# Os02g0564100 – PHD finger protein ALFIN-LIKE 7, Oryza sativa

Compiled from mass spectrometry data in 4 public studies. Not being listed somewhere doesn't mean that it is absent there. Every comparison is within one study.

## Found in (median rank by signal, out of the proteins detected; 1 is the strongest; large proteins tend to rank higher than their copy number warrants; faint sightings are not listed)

- leaf; #1000 of 6200 (3 studies, 600 to 4800)
- leaf (Oryza sativa with Magnaporthe oryzae); #1100 of 2300 (1 study)
- shoot (Oryza sativa with Rhizoctonia solani); #2700 of 4300 (1 study)
- shoot; #2800 of 4300 (1 study)